**Inositol cyclic phosphate**

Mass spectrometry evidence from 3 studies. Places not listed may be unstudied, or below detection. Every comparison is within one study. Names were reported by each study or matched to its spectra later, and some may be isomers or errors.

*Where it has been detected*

* liver (Mus musculus): 1 study
* feces (Mus musculus): 1 study
* CD8+ T cells (Mus musculus): 1 study

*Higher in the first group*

* high-cellulose purified diet with 8% inulin vs low-fiber purified diet, both with anti-PD-1 [feces of female C57BL/6J mice bearing subcutaneous tumors]: 1.9x (n=6)